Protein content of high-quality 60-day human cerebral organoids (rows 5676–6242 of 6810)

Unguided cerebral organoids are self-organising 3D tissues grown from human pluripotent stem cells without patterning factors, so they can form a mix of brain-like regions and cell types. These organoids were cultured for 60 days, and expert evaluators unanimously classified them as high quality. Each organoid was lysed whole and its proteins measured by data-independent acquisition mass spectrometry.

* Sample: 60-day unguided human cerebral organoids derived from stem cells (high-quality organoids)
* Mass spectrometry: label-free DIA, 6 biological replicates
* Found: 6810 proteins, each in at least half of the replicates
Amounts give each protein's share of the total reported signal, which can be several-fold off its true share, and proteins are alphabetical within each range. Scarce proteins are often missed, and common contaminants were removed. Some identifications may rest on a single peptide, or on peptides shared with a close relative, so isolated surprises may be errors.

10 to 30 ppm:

* ABCB8
* ACAP3
* ACTR5
* AGAP1
* AKAP1
* ALDH1A2
* ANAPC2
* ANKRD11
* ANKRD44
* AP4S1
* AP5Z1
* APC
* ARG1
* ARHGAP18
* ARHGEF16
* ARID3A
* ATF7
* ATG4A
* ATP5MC2
* BCL11B
* BLTP3B
* BRD9
* BRSK1
* BSDC1
* CACNB3
* CACTIN
* CD44
* CEMIP2
* CIAO3
* CIT
* CLVS2
* COL9A2
* COQ6
* CPNE4
* CPNE8
* CRYZL1
* CXCR4
* CYB561D2
* CYGB
* DNMBP
* DOCK6
* DPH2
* DPP4
* DXO
* EGFR
* EML3
* ERAL1
* ERICH1
* EXT1
* EXT2
* FAM20B
* FBXO21
* FDX2
* FEZ1
* FGF2
* FHL3
* GALNT10
* GNB5
* GNPTG
* GPATCH4
* GPRC5C
* GPT2
* H3C15
* HAUS6
* HIGD1A
* HIRA
* INPP5B
* KAT8
* KCTD10
* KIAA2013
* LDB2
* LENG1
* LENG8
* LIN54
* LMTK2
* LTBP1
* LYPD1
* MAP7D3
* MAP9
* ME1
* MED21
* MPHOSPH8
* MPP7
* MRPL28
* MSL2
* MTMR14
* MTNAP1
* MTUS2
* NCEH1
* NEPRO
* NFKB2
* NPDC1
* ODC1
* OLFM3
* OTUB2
* PAK5
* PARD6B
* PBX2
* PBX3
* PCBD2
* PCDHB2
* PDE2A
* PEX16
* PHRF1
* PHYH
* PIAS3
* PIGO
* POGK
* POLR3C
* POSTN
* PSEN1
* PTS
* PXK
* RAB11FIP4
* RAB33A
* RAB43
* RBL2
* RBMS2
* RFX5
* RHOB
* RIOX2
* ROR2
* RPAP2
* RPGR
* RPIA
* RSPO2
* SBF2
* SERPINI1
* SETD2
* SLBP
* SLC27A2
* SLC35A1
* SLC8A2
* SNX8
* SPARCL1
* SULT1E1
* SUPT7L
* SUZ12
* TCF4
* TENT4B
* TES
* TIMM9
* TMEM126B
* TMEM168
* TMEM247
* TMPPE
* TPGS2
* TPM2
* TRO
* TSPYL1
* TTC13
* UBTD2
* URB1
* USP25
* VPS13D
* VWA8
* WDFY3
* WDTC1
* WNT1
* WNT3
* WWP2
* XKR7
* ZC3H13
* ZMYND11

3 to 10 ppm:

* ABL2
* ACTMAP
* ADAM17
* ADARB1
* ADPRHL1
* AGGF1
* AGR3
* ALMS1
* AP4B1
* ARFGEF3
* ARHGAP10
* ARID4A
* ARNT
* ARX
* ASB3
* ATCAY
* ATL2
* ATL3
* ATN1
* ATP7B
* AUH
* B9D1
* BARGIN
* BBS5
* BCO1
* BECN1
* BLOC1S3
* BMI1
* BNIP3
* BRWD1
* C1GALT1
* C1orf43
* C7orf25
* CA4
* CABIN1
* CASZ1
* CCDC51
* CCDC61
* CCDC71
* CCDC82
* CCDC86
* CCNA2
* CCNDBP1
* CCNT2
* CDK13
* CDK2AP1
* CDK5RAP1
* CDR2L
* CECR2
* CEP112
* CEP57
* CEP63
* CERS1
* CERS4
* CFAP418
* CHAF1A
* CHD6
* CHN2
* CIAO2B
* CKAP2
* CLASRP
* CLCN3
* CLMN
* CNTNAP4
* COA7
* COL11A1
* COP1
* COQ9
* COX7C
* CPLX2
* CPT1C
* CREG1
* CUTC
* CWC25
* CYP27A1
* CYP7B1
* DDX31
* DDX55
* DENND1A
* DEPDC5
* DGKQ
* DGUOK
* DHRS11
* DHX35
* DHX37
* DMXL1
* DNAAF2
* DNAJC21
* DPF3
* DROSHA
* DSC2
* DYNLT3
* EBF1
* ECD
* EFHC1
* EFNA3
* EFS
* ENTPD5
* ENTPD6
* ERGIC2
* ERO1B
* ESCO1
* EVI5
* EXTL3
* EYA4
* FADD
* FAM3A
* FAM53C
* FAP
* FBXO17
* FBXO3
* FBXO38
* FBXO42
* FCHO2
* FDX1
* FER
* FGD6
* FKBP14
* FMN2
* FMO1
* FOXJ3
* FRMD5
* GKAP1
* GLB1L
* GOLGA6D
* GPD1
* GPR180
* GRIA4
* GRM8
* GSTM4
* GTDC1
* GTPBP8
* GUF1
* GXYLT1
* HAPLN1
* HAUS8
* HDHD3
* HERC1
* HERPUD2
* HIC2
* HLCS
* HMG20B
* HMGCR
* HS6ST2
* IAH1
* IFTAP
* IGSF1
* IL1RAP
* ING1
* ING3
* INO80
* INPP5K
* INTS6L
* IRS4
* ISG15
* JUND
* KAZN
* KCMF1
* KCNAB2
* KDELR2
* KDM6A
* KDM6B
* KIAA0513
* KIAA1671
* KLHDC2
* KTI12
* L1TD1
* LAGE3
* LMBRD2
* LMTK3
* LPIN2
* LRRC8C
* LTV1
* LUM
* MAN2A1
* MAP3K1
* MB21D2
* MBTD1
* MCC
* MCM3AP
* MDGA2
* MEGF8
* MFSD8
* MGA
* Mgu
* MICOS13
* MID1IP1
* MIEF1
* MKNK2
* MMAA
* MME
* MOXD1
* MRPL38
* MSTO1
* MT-ND5
* MTMR12
* MUSTN1
* MVB12B
* MXRA8
* MYO1C
* MYT1
* NEDD4
* NEK4
* NEXN
* NGDN
* NHS
* NIP7
* NOB1
* NOL10
* NOM1
* NOPCHAP1
* NOTCH1
* NPEPL1
* NRGN
* NRXN1
* NRXN3
* NXT1
* OGFOD3
* ORAI1
* OSGEPL1
* OXSM
* P3H2
* PANK3
* PAPSS2
* PCDHGC3
* PCGF6
* PDE1A
* PET117
* PEX1
* PEX11G
* PGPEP1
* PIK3CA
* PIK3R1
* PINX1
* PLIN2
* PLK1
* PLS1
* PNMA8A
* POLR1D
* POLR2J
* POMP
* POP5
* PPDPF
* PPL
* PPP1R16A
* PPP1R1A
* PPP1R37
* PPP2R2B
* PPP2R3A
* PRKX
* PRR12
* PSEN2
* PTCD1
* PTPRM
* PURG
* PVR
* QSER1
* RAB15
* RAB29
* RAB3IP
* RAD51AP1
* RASA2
* RASSF8
* RB1CC1
* RBCK1
* RBFOX1
* RDH14
* REL
* RFLNA
* RGL2
* RGPD1
* RICTOR
* RIOK2
* RMC1
* RMI1
* RMI2
* RNASEH2B
* RNF31
* ROBO2
* RP9
* RPS19BP1
* RPS6KA4
* RPS6KA5
* RREB1
* RUNDC1
* RUNDC3A
* S100A9
* SAMD14
* SASH1
* SCAF1
* SCARB1
* SCG3
* SCUBE1
* SCYL3
* SDAD1
* SDC4
* SDK1
* SEC11C
* SEC22A
* SECISBP2
* SELENOO
* SENP8
* SFXN4
* SH3BP1
* SH3GL2
* SH3GL3
* SHC1
* SHROOM3
* SIPA1L2
* SIPA1L3
* SIRT1
* SLC13A5
* SLC25A14
* SLC25A17
* SLC25A46
* SLC30A1
* SLC35F6
* SLC39A1
* SLC44A1
* SLC6A9
* SLC7A8
* SLC9A1
* SLIT1
* SLIT3
* SMAD1
* SMC6
* SMG7
* SMIM1
* SMIM11
* SMIM13
* SMIM8
* SMPD2
* SMR3B
* SNIP1
* SORCS1
* SOWAHC
* SOX13
* SOX3
* SP1
* SPICE1
* SPIN2A
* SPTLC3
* SREBF2
* SRGAP1
* ST6GALNAC3
* STK10
* STON1
* SUCO
* SULT2A1
* SV2B
* SVIP
* SYN2
* SYNE1
* SYT17
* SZT2
* TAB3
* TAPT1
* TBR1
* TCEA2
* TCEAL1
* TCF3
* TDP2
* THBS1
* TIGD1
* TIMELESS
* TLE4
* TM2D1
* TPX2
* TRAPPC12
* TRIM44
* TRIP4
* TTC3
* TUBGCP5
* UBAP1
* UBL5
* UIMC1
* UMAD1
* USP38
* VAMP3
* VANGL1
* VHL
* WDR20
* WDR55
* YEATS2
* YIPF1
* ZBTB1
* ZBTB48
* ZC3HAV1
* ZFYVE21
* ZFYVE26
* ZIC1
* ZNF146
* ZNF358
* ZNF451
* ZNF503
* ZNF516
* ZNF532
* ZNF536
* ZNF608
* ZNF644
* ZNF691
* ZNHIT6
* ZWINT